## Macaca mulatta COCH – Cochlin

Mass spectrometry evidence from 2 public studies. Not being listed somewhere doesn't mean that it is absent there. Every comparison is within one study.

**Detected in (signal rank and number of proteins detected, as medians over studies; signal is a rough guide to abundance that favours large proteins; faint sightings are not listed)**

• cerebrospinal fluid — rank 320 of 750 (1 study)
• facial skin — rank 700 of 3400 (1 study)
• thyroid gland — rank 1100 of 5000 (1 study)
• pituitary gland — rank 1800 of 7200 (1 study)
• skin of back — rank 1600 of 5300 (1 study)
• adrenal gland — rank 2400 of 7100 (1 study)
• kidney — rank 2500 of 5900 (1 study)